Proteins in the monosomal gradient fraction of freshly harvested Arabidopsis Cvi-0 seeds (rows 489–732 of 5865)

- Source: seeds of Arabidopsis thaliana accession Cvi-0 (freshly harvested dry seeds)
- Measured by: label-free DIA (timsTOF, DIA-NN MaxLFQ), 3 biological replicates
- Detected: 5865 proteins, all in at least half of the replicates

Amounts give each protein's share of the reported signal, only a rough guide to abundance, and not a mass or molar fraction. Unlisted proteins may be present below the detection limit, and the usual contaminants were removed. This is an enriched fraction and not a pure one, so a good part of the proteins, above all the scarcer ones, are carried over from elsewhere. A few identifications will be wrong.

| rank | symbol | description | amount (%) | known location |
| --- | --- | --- | --- | --- |
| 489 | HMGS | Hydroxymethylglutaryl-CoA synthase | 0.027 |  |
| 490 | KCR1 | Very-long-chain 3-oxoacyl-CoA reductase 1 | 0.027 | endoplasmic reticulum |
| 491 | CYP704A2 | At2g45510 | 0.026 |  |
| 492 | RBL15 | Rhomboid-like protein 15 | 0.026 | membrane |
| 493 | DJ1A | Protein DJ-1 homolog A | 0.026 | cytoplasm and cytosol |
| 494 | SBT1.7 | Subtilisin-like protease SBT1.7 | 0.026 | secreted and cell wall |
| 495 | UBC28 | Ubiquitin-conjugating enzyme E2 28 | 0.026 |  |
| 496 | At5g42570 | Endoplasmic reticulum transmembrane protein | 0.026 |  |
| 497 | TIF4A-2 | Eukaryotic initiation factor 4A-2 | 0.026 | cytoplasm |
| 498 | ASP5 | Aspartate aminotransferase, chloroplastic | 0.026 | plastid and chloroplast |
| 499 | MRF1 | MA3 DOMAIN-CONTAINING TRANSLATION REGULATORY FACTOR 1 | 0.026 | nucleus and cytoplasm |
| 500 | TL29 | Thylakoid lumenal 29 kDa protein, chloroplastic | 0.026 | plastid and chloroplast |
| 501 | CYP84A1 | Cytochrome P450 84A1 | 0.026 | membrane |
| 502 | At2g28790 | Pathogenesis-related thaumatin superfamily protein | 0.026 |  |
| 503 | CPN60A1 | Chaperonin 60 subunit alpha 1, chloroplastic | 0.026 | plastid and chloroplast |
| 504 | At5g19510 | Elongation factor 1-beta 2 | 0.026 |  |
| 505 | RPS19B/RPS19A | Small ribosomal subunit protein eS19y | 0.026 |  |
| 506 | TIF3B1 | Eukaryotic translation initiation factor 3 subunit B | 0.025 | cytoplasm |
| 507 | HAT | Zinc finger BED domain-containing protein DAYSLEEPER | 0.025 | nucleus |
| 508 | DRP1D/DRP1E | Phragmoplastin DRP1D | 0.025 | cytoplasm and cytoskeleton |
| 509 | RPN8A/RPN8B | 26S proteasome non-ATPase regulatory subunit 7 homolog A | 0.025 |  |
| 510 | RPS15AC/RPS15AA/RPS15AD | Small ribosomal subunit protein uS8y | 0.025 |  |
| 511 | APM1 | Aminopeptidase M1 | 0.025 | membrane and microsome membrane |
| 512 | TIF3E1 | Eukaryotic translation initiation factor 3 subunit E | 0.025 | cytoplasm and nucleus |
| 513 | HBP1 | At1g17100 | 0.025 |  |
| 514 | CHI1 | Chalcone--flavanone isomerase 1 | 0.025 |  |
| 515 | At4g36195 | Prolyl carboxypeptidase like protein | 0.025 |  |
| 516 | OBL1 | Triacylglycerol lipase OBL1 | 0.025 | lipid droplet and membrane |
| 517 | PKP1 | Plastidial pyruvate kinase 1, chloroplastic | 0.025 | plastid and chloroplast |
| 518 | At4g36190 | At4g36190 | 0.025 |  |
| 519 | GLN1-5 | Glutamine synthetase cytosolic isozyme 1-5 | 0.025 | cytoplasm |
| 520 | ASP2 | Aspartate aminotransferase, cytoplasmic isozyme 1 | 0.025 | cytoplasm |
| 521 | SCPL49 | Serine carboxypeptidase-like 49 | 0.025 | secreted |
| 522 | RPS23B | Small ribosomal subunit protein uS12y | 0.025 |  |
| 523 | ATX1 | Copper transport protein ATX1 | 0.025 | cytoplasm and cytosol |
| 524 | At5g28840 | GDP-mannose 3,5-epimerase | 0.024 |  |
| 525 | HSP90-7 | Endoplasmin homolog | 0.024 | endoplasmic reticulum |
| 526 | PAC1 | Proteasome subunit alpha type-4-A | 0.024 | cytoplasm and nucleus |
| 527 | RPN6 | 26S proteasome non-ATPase regulatory subunit 11 homolog | 0.024 |  |
| 528 | TWN2 | Valine--tRNA ligase, mitochondrial 1 | 0.024 | mitochondrion and cytoplasm |
| 529 | ADK2/ADK1 | Adenosine kinase 2 | 0.024 | cytoplasm |
| 530 | PYD3 | Beta-ureidopropionase | 0.024 | cytoplasm |
| 531 | MTE17.12 | Bifunctional inhibitor/lipid-transfer protein/seed storage 2S albumin superfamily protein | 0.024 |  |
| 532 | At3g07680 | Transmembrane emp24 domain-containing protein p24beta2 | 0.024 | Golgi |
| 533 | At4g34450 | Coatomer subunit gamma | 0.024 | cytoplasm and Golgi |
| 534 | At1g18270 | Ketose-bisphosphate aldolase class-II family protein | 0.024 |  |
| 535 | MAB16.4 | Transmembrane protein | 0.024 |  |
| 536 | GRF1 | 14-3-3-like protein GF14 chi | 0.024 | nucleus and cytoplasm |
| 537 | VHA-B1/VHA-B3 | V-type proton ATPase subunit B1 | 0.024 | vacuole |
| 538 | RIDA | Reactive Intermediate Deaminase A, chloroplastic | 0.024 | plastid and chloroplast |
| 539 | E1-BETA-2/PDH-E1 BETA | Pyruvate dehydrogenase E1 component subunit beta-3, chloroplastic | 0.024 | plastid and chloroplast |
| 540 | HACL | 2-hydroxyacyl-CoA lyase | 0.024 |  |
| 541 | CCT3 | T-complex protein 1 subunit gamma | 0.024 | cytoplasm |
| 542 | BGLC3 | Glycosyl hydrolase family protein | 0.024 |  |
| 543 | PLAT2 | PLAT domain-containing protein 2 | 0.024 | endoplasmic reticulum |
| 544 | AVPL1/AVPL2 | Pyrophosphate-energized membrane proton pump 2 | 0.024 | Golgi |
| 545 | ARF3 | ADP-ribosylation factor 3 | 0.024 | Golgi |
| 546 | MXA21.17 | Bifunctional inhibitor/lipid-transfer protein/seed storage 2S albumin superfamily protein | 0.023 |  |
| 547 | CYP71A26 | Cytochrome P450 71A26 | 0.023 | membrane |
| 548 | LAP1 | Leucine aminopeptidase 1 | 0.023 | cytoplasm |
| 549 | SOUL-1 | SOUL heme-binding family protein | 0.023 |  |
| 550 | AGD2 | Probable aldo-keto reductase 2 | 0.023 |  |
| 551 | RAD23D | Ubiquitin receptor RAD23d | 0.023 | nucleus and cytoplasm |
| 552 | PFK2 | ATP-dependent 6-phosphofructokinase 2 | 0.023 | cytoplasm |
| 553 | DL4605C | Pleckstrin homology (PH) domain-containing protein | 0.023 |  |
| 554 | PSBP1 | Oxygen-evolving enhancer protein 2-1, chloroplastic | 0.023 | plastid and chloroplast |
| 555 | GSTF9 | Glutathione S-transferase F9 | 0.023 | cytoplasm and cytosol |
| 556 | ECH | Golgi apparatus membrane protein-like protein ECHIDNA | 0.023 | Golgi and early endosome membrane |
| 557 | PER22 | Peroxidase 22 | 0.023 | secreted and vacuole |
| 558 | At5g12960 | Proline-tRNA ligase (DUF1680) | 0.023 |  |
| 559 | OBAP2B | Oil body-associated protein 2B | 0.023 |  |
| 560 | MBD10 | Methyl-CpG-binding domain-containing protein 10 | 0.023 | nucleus |
| 561 | ACT2/ACT8 | Actin-2 | 0.022 | cytoplasm and cytoskeleton |
| 562 | KPNB1 | Importin subunit beta-1 | 0.022 | cytoplasm and nucleus |
| 563 | ACC1 | Acetyl-CoA carboxylase 1 | 0.022 | cytoplasm and cytosol |
| 564 | At5g66530 | glucose-6-phosphate 1-epimerase | 0.022 |  |
| 565 | At5g07830 | Heparanase-like protein 1 | 0.022 | lysosome and secreted |
| 566 | TMN7 | Transmembrane 9 superfamily member 7 | 0.022 | endosome membrane and Golgi |
| 567 | CAC2 | Biotin carboxylase, chloroplastic | 0.022 | plastid and chloroplast |
| 568 | CCD1 | Carotenoid 9,10(9',10')-cleavage dioxygenase 1 | 0.022 | cytoplasm |
| 569 | CSP3 | Cold shock domain-containing protein 3 | 0.022 | nucleus and cytoplasm |
| 570 | SDH | Sorbitol dehydrogenase | 0.022 | mitochondrion and cell membrane |
| 571 | RGGC | RGG repeats nuclear RNA binding protein C | 0.022 | nucleus and cytoplasm |
| 572 | HSP70-15/HSP70-14 | Heat shock 70 kDa protein 15 | 0.022 | cytoplasm and nucleus |
| 573 | SPI-1 | At1g71950 | 0.022 |  |
| 574 | PGDH1 | D-3-phosphoglycerate dehydrogenase 1, chloroplastic | 0.022 | plastid and chloroplast |
| 575 | GRXC1 | Glutaredoxin-C1 | 0.022 | cytoplasm |
| 576 | PRA1B4 | PRA1 family protein B4 | 0.021 | endosome membrane |
| 577 | PPD4 | PsbP domain-containing protein 4, chloroplastic | 0.021 | plastid and chloroplast |
| 578 | AQI | N-acyl-aliphatic-L-amino acid amidohydrolase | 0.021 |  |
| 579 | ABR | AT3g02480/F16B3_11 | 0.021 |  |
| 580 | CRT2 | Calreticulin-2 | 0.021 | endoplasmic reticulum |
| 581 | MDA7.16 | Glycine-rich protein / oleosin | 0.021 |  |
| 582 | SEC31B | Protein transport protein SEC31 homolog B | 0.021 | Golgi and endoplasmic reticulum |
| 583 | BGAL6 | Beta-galactosidase 6 | 0.021 | secreted and extracellular space |
| 584 | T19K24.17 | Molybdenum cofactor sulfurase family protein | 0.021 |  |
| 585 | PBG1 | Proteasome subunit beta type-4 | 0.021 | cytoplasm and nucleus |
| 586 | ACO1 | Aconitate hydratase 1 | 0.021 | cytoplasm and mitochondrion |
| 587 | At3g18570 | Oleosin family protein | 0.021 |  |
| 588 | At5g26710 | Glutamate--tRNA ligase, cytoplasmic | 0.021 | cytoplasm and cytosol |
| 589 | RPL5 | Large ribosomal subunit protein uL5c | 0.021 | plastid and chloroplast |
| 590 | At2g32520 | Alpha/beta-Hydrolases superfamily protein | 0.021 |  |
| 591 | GDPDL4 | Glycerophosphodiester phosphodiesterase GDPDL4 | 0.021 | cell membrane |
| 592 | At3g13930 | Dihydrolipoyllysine-residue acetyltransferase component 2 of pyruvate dehydrogenase complex, mitochondrial | 0.021 | mitochondrion |
| 593 | ADK1 | Adenylate kinase 4 | 0.021 | cytoplasm |
| 594 | CCT5 | T-complex protein 1 subunit epsilon | 0.021 | cytoplasm |
| 595 | ACT11 | Actin-11 | 0.021 | cytoplasm and cytoskeleton |
| 596 | NDPK2 | Nucleoside diphosphate kinase II, chloroplastic | 0.021 | plastid and chloroplast |
| 597 | HSP90-2 | Heat shock protein 90-2 | 0.021 | cytoplasm |
| 598 | VHA-H | V-type proton ATPase subunit H | 0.021 | vacuole |
| 599 | GRXS15 | Monothiol glutaredoxin-S15, mitochondrial | 0.021 | mitochondrion |
| 600 | AIR12 | Auxin-induced in root cultures protein 12 | 0.021 | cell membrane |
| 601 | RPS16A | Small ribosomal subunit protein uS9z | 0.021 |  |
| 602 | At1g72100 | Late embryogenesis abundant domain-containing protein / LEA domain-containing protein | 0.02 |  |
| 603 | EIF3G1 | Eukaryotic translation initiation factor 3 subunit G | 0.02 |  |
| 604 | RPS7C | Small ribosomal subunit protein eS7x | 0.02 |  |
| 605 | DRG3 | Developmentally-regulated G-protein 3 | 0.02 |  |
| 606 | UP6 | F17F16.6 protein | 0.02 |  |
| 607 | RPP2B | Large ribosomal subunit protein P2y | 0.02 |  |
| 608 | HSD6 | 11-beta-hydroxysteroid dehydrogenase-like 6 | 0.02 | membrane |
| 609 | TRAPPC3 | Trafficking protein particle complex subunit | 0.02 |  |
| 610 | PP2AA2 | Serine/threonine-protein phosphatase 2A 65 kDa regulatory subunit A beta isoform | 0.02 | cytoplasm and cytosol |
| 611 | ALDH6B2 | Methylmalonate-semialdehyde dehydrogenase [acylating], mitochondrial | 0.02 | mitochondrion |
| 612 | ACT4 | Actin-4 | 0.02 | cytoplasm and cytoskeleton |
| 613 | At1g09500 | At1g09500/F14J9_16 | 0.02 |  |
| 614 | PRA1D | PRA1 family protein D | 0.02 | endosome membrane |
| 615 | ATPC | ATP synthase subunit gamma, mitochondrial | 0.02 | mitochondrion |
| 616 | TGG1 | Myrosinase 1 | 0.02 | vacuole |
| 617 | CPN10 | 10 kDa chaperonin, mitochondrial | 0.02 | mitochondrion |
| 618 | TIF3I1 | Eukaryotic translation initiation factor 3 subunit I | 0.02 | cytoplasm |
| 619 | At2g29300 | Tropinone reductase homolog At2g29300 | 0.02 |  |
| 620 | At3g48980 | O-glucosyltransferase rumi-like protein (DUF821) | 0.02 |  |
| 621 | PBB1/PBB2 | Proteasome subunit beta type-7-A | 0.02 | cytoplasm and nucleus |
| 622 | F14P3.15 | Eukaryotic translation initiation factor 3 subunit M | 0.02 |  |
| 623 | F22O6_120 | At3g52500 | 0.02 |  |
| 624 | At1g60730 | Probable aldo-keto reductase 5 | 0.02 |  |
| 625 | GGAT1/GGAT2 | Glutamate--glyoxylate aminotransferase 1 | 0.019 | peroxisome |
| 626 | FBA2 | Fructose-bisphosphate aldolase 2, chloroplastic | 0.019 | plastid and chloroplast |
| 627 | FES1A | Fes1A | 0.019 |  |
| 628 | FLA10 | Fasciclin-like arabinogalactan protein 10 | 0.019 | cell membrane |
| 629 | PPC2 | Phosphoenolpyruvate carboxylase 2 | 0.019 | cytoplasm |
| 630 | RPS12A | Small ribosomal subunit protein eS12z | 0.019 |  |
| 631 | PAT24 | Protein S-acyltransferase 24 | 0.019 | Golgi and cytoplasmic vesicle membrane |
| 632 | At5g12950 | Proline-tRNA ligase (DUF1680) | 0.019 |  |
| 633 | RPP0C | Large ribosomal subunit protein uL10x | 0.019 |  |
| 634 | RPL9 | Large ribosomal subunit protein bL9c | 0.019 | plastid and chloroplast |
| 635 | EXL2 | Protein EXORDIUM-like 2 | 0.019 | secreted and extracellular space |
| 636 | GDH2 | Glutamate dehydrogenase 2 | 0.019 | mitochondrion |
| 637 | FLR1 | Leucine-rich repeat protein FLOR 1 | 0.019 | cytoplasm and nucleus |
| 638 | MKP11.4 | Endoplasmic reticulum transmembrane protein | 0.019 |  |
| 639 | PGD3/PGD1 | 6-phosphogluconate dehydrogenase, decarboxylating 3, chloroplastic | 0.019 | plastid and chloroplast |
| 640 | CAC3 | Acetyl-coenzyme A carboxylase carboxyl transferase subunit alpha, chloroplastic | 0.019 | plastid and chloroplast |
| 641 | RPN1A | 26S proteasome non-ATPase regulatory subunit 2 homolog A | 0.019 | nucleus and cytoplasm |
| 642 | AVP1 | Pyrophosphate-energized vacuolar membrane proton pump 1 | 0.019 | vacuole and endosome membrane |
| 643 | At4g13180 | AT4g13180/F17N18_70 | 0.019 |  |
| 644 | At2g20420 | Succinate--CoA ligase [ADP-forming] subunit beta, mitochondrial | 0.019 | mitochondrion |
| 645 | FAP3 | Fatty-acid-binding protein 3, chloroplastic | 0.019 | plastid and chloroplast |
| 646 | bVPE | Vacuolar-processing enzyme beta-isozyme | 0.019 | vacuole and protein storage vacuole |
| 647 | ENODL3 | Early nodulin-like protein 3 | 0.019 | cell membrane |
| 648 | YchF1 | Obg-like ATPase 1 | 0.019 | cytoplasm and cytosol |
| 649 | MLP28 | MLP-like protein 28 | 0.019 |  |
| 650 | HEXO1 | Beta-hexosaminidase 1 | 0.019 | vacuole |
| 651 | At1g48990 | F27J15.22 | 0.019 |  |
| 652 | APS1 | Glucose-1-phosphate adenylyltransferase small subunit, chloroplastic | 0.019 | plastid and chloroplast |
| 653 | CLPB1 | Chaperone protein ClpB1 | 0.019 | cytoplasm and cytosol |
| 654 | SYNC1 | Asparagine--tRNA ligase, cytoplasmic 1 | 0.018 | cytoplasm and cytosol |
| 655 | NRPB3 | DNA-directed RNA polymerases II, IV and V subunit 3 | 0.018 | nucleus |
| 656 | At3g51890 | Clathrin light chain 3 | 0.018 | cytoplasmic vesicle membrane and membrane |
| 657 | F17F16.3 | F17F16.3 protein | 0.018 |  |
| 658 | MUF9.9 | Protein transport protein Sec61 subunit beta | 0.018 |  |
| 659 | At2g40660 | Nucleic acid-binding, OB-fold-like protein | 0.018 |  |
| 660 | HPAT1 | Hydroxyproline O-arabinosyltransferase 1 | 0.018 | Golgi |
| 661 | VDAC3 | Mitochondrial outer membrane protein porin 3 | 0.018 | cell membrane and mitochondrion |
| 662 | MPA1 | Puromycin-sensitive aminopeptidase | 0.018 |  |
| 663 | At4g12130 | Putative transferase At4g12130, mitochondrial | 0.018 | mitochondrion |
| 664 | TAT | Tyrosine aminotransferase | 0.018 |  |
| 665 | At3g20820 | Leucine-rich repeat (LRR) family protein | 0.018 |  |
| 666 | ASD1 | Alpha-L-arabinofuranosidase 1 | 0.018 | secreted and extracellular space |
| 667 | MAJ23.90 | AT5g10730/MAJ23_90 | 0.018 |  |
| 668 | ACP4 | Acyl carrier protein 4, chloroplastic | 0.018 | plastid and chloroplast |
| 669 | BGLU42 | Beta-glucosidase 42 | 0.018 |  |
| 670 | ACLB-1/ACLB-2 | ATP-citrate synthase beta chain protein 1 | 0.018 | cytoplasm and cytosol |
| 671 | PGL3 | 6-phosphogluconolactonase 3, chloroplastic | 0.018 | plastid and chloroplast |
| 672 | ACP5 | Acyl carrier protein 5, chloroplastic | 0.018 | plastid and chloroplast |
| 673 | At5g06060 | Tropinone reductase homolog At5g06060 | 0.018 |  |
| 674 | ASNAP2 | Alpha-soluble NSF attachment protein 2 | 0.018 | membrane |
| 675 | HSP70-8 | Heat shock 70 kDa protein 8 | 0.018 |  |
| 676 | RPN9B | 26S proteasome non-ATPase regulatory subunit 13 homolog B | 0.018 |  |
| 677 | CML14/CML13 | Probable calcium-binding protein CML14 | 0.018 |  |
| 678 | RPL18AC | Large ribosomal subunit protein eL20x | 0.018 |  |
| 679 | FKBP15-1 | Peptidyl-prolyl cis-trans isomerase FKBP15-1 | 0.018 | endoplasmic reticulum |
| 680 | DRP1E | Phragmoplastin DRP1E | 0.018 | cytoplasm and cytoskeleton |
| 681 | TIM | Triosephosphate isomerase, chloroplastic | 0.018 | plastid and chloroplast |
| 682 | QCR9 | Cytochrome b-c1 complex subunit 9, mitochondrial | 0.018 | mitochondrion |
| 683 | RPT5A | 26S proteasome regulatory subunit 6A homolog A | 0.018 | cytoplasm and nucleus |
| 684 | ECP31 | Late embryogenesis abundant protein 32 | 0.018 | cytoplasm and nucleus |
| 685 | At1g12064 | Transmembrane protein | 0.018 |  |
| 686 | CAD1 | Probable cinnamyl alcohol dehydrogenase 1 | 0.018 |  |
| 687 | AT4G12700.1 | At4g12700 | 0.017 |  |
| 688 | CAS | Exportin-2 | 0.017 | cytoplasm and nucleus |
| 689 | RPN2A | 26S proteasome non-ATPase regulatory subunit 1 homolog A | 0.017 |  |
| 690 | LACS4 | Long chain acyl-CoA synthetase 4 | 0.017 |  |
| 691 | RABH1B | Ras-related protein RABH1b | 0.017 | Golgi and cytoplasm |
| 692 | ALDH2B4 | Aldehyde dehydrogenase family 2 member B4, mitochondrial | 0.017 | mitochondrion |
| 693 | AAO1 | Indole-3-acetaldehyde oxidase | 0.017 | cytoplasm |
| 694 | ATPC1 | ATP synthase gamma chain 1, chloroplastic | 0.017 | plastid and chloroplast |
| 695 | PP2AA3 | Serine/threonine-protein phosphatase 2A 65 kDa regulatory subunit A gamma isoform | 0.017 | cytoplasm and cytosol |
| 696 | MEE59 | AT4g37300/C7A10_60 | 0.017 |  |
| 697 | PAP3 | Probable plastid-lipid-associated protein 3, chloroplastic | 0.017 | plastid and chloroplast |
| 698 | THI1 | Thiamine thiazole synthase, chloroplastic | 0.017 | plastid and chloroplast |
| 699 | PMDH1 | Malate dehydrogenase 1, peroxisomal | 0.017 | peroxisome |
| 700 | TSN2 | Ribonuclease TUDOR 2 | 0.017 | cytoplasm and perinuclear region |
| 701 | PP2AA1 | Serine/threonine-protein phosphatase 2A 65 kDa regulatory subunit A alpha isoform | 0.017 | cytoplasm and cytosol |
| 702 | RPS11C | Small ribosomal subunit protein uS17x | 0.017 | cytoplasm |
| 703 | DELTA-OAT | Ornithine aminotransferase, mitochondrial | 0.017 | mitochondrion |
| 704 | HCF136 | Photosystem II stability/assembly factor HCF136, chloroplastic | 0.017 | plastid and chloroplast |
| 705 | MSJ1.9 | 2-nitropropane dioxygenase-like protein | 0.017 |  |
| 706 | ACP2/ACP3 | Acyl carrier protein 2, chloroplastic | 0.017 | plastid and chloroplast |
| 707 | At3g02760 | Histidine--tRNA ligase, cytoplasmic | 0.017 | cytoplasm and cytosol |
| 708 | ILA | Protein ILITYHIA | 0.017 |  |
| 709 | At1g16350 | Inosine-5'-monophosphate dehydrogenase 2 | 0.017 | cytoplasm |
| 710 | VTE3 | 2-methyl-6-phytyl-1,4-hydroquinone methyltransferase, chloroplastic | 0.017 | plastid and chloroplast |
| 711 | ALATS | Alanine--tRNA ligase | 0.017 | mitochondrion and cytoplasm |
| 712 | ADG2 | Glucose-1-phosphate adenylyltransferase large subunit 1, chloroplastic | 0.017 | plastid and chloroplast |
| 713 | SUMO1/SUMO2 | Small ubiquitin-related modifier 1 | 0.017 | nucleus and cytoplasm |
| 714 | RPS20B | Small ribosomal subunit protein uS10y | 0.017 |  |
| 715 | MSJ1.11 | Nuclear protein-like | 0.017 |  |
| 716 | SYT5 | Synaptotagmin-5 | 0.017 | membrane |
| 717 | LTP1 | Non-specific lipid-transfer protein 1 | 0.017 | secreted and cell wall |
| 718 | MSBP2 | Membrane steroid-binding protein 2 | 0.017 | cell membrane |
| 719 | ALDH5F1 | Succinate-semialdehyde dehydrogenase, mitochondrial | 0.017 | mitochondrion |
| 720 | MFP2 | Peroxisomal fatty acid beta-oxidation multifunctional protein MFP2 | 0.017 | glyoxysome and peroxisome |
| 721 | RPT5B/RPT5A | 26S proteasome regulatory subunit 6A homolog B | 0.017 | cytoplasm and nucleus |
| 722 | RPN5A | 26S proteasome non-ATPase regulatory subunit 12 homolog A | 0.017 | cytoplasm and nucleus |
| 723 | At5g66420 | AT5G66420 protein | 0.016 |  |
| 724 | CAR7 | Protein C2-DOMAIN ABA-RELATED 7 | 0.016 | cell membrane and nucleus |
| 725 | CYTC-1/CYTC-2 | Cytochrome c-1 | 0.016 | mitochondrion |
| 726 | MSD1 | Superoxide dismutase [Mn] 1, mitochondrial | 0.016 | mitochondrion |
| 727 | GLY3 | Persulfide dioxygenase ETHE1 homolog, mitochondrial | 0.016 | mitochondrion |
| 728 | PRS4 | Ribose-phosphate pyrophosphokinase 4 | 0.016 |  |
| 729 | GRF2 | 14-3-3-like protein GF14 omega | 0.016 | nucleus and cytoplasm |
| 730 | ABCF1 | ABC transporter F family member 1 | 0.016 |  |
| 731 | At1g08170 | Histone H2B.2 | 0.016 | nucleus and chromosome |
| 732 | HEMC | Porphobilinogen deaminase, chloroplastic | 0.016 | plastid and chloroplast |